== Cds, Phosphatidate cytidylyltransferase, photoreceptor-specific, Drosophila melanogaster ==

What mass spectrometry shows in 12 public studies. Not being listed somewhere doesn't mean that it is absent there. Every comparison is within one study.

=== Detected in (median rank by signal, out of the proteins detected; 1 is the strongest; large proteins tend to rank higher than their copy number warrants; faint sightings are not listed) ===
• prepupa; no. 350 of 6900 (1 study)
• head; no. 520 of 4600 (4 studies, 170 to 690)
• testis; no. 1300 of 5700 (1 study)
• larva; no. 1300 of 5100 (2 studies, 130 to 2400)
• whole body; no. 1200 of 3100 (3 studies, 1200 to 1700)
• S2R+ cells; no. 1900 of 4200 (1 study)
• midgut; no. 1500 of 2400 (1 study)

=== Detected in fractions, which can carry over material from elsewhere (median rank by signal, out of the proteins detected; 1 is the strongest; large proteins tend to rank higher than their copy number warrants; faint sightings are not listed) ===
• S2 cells, lipid droplets; no. 1100 of 4100 (1 study)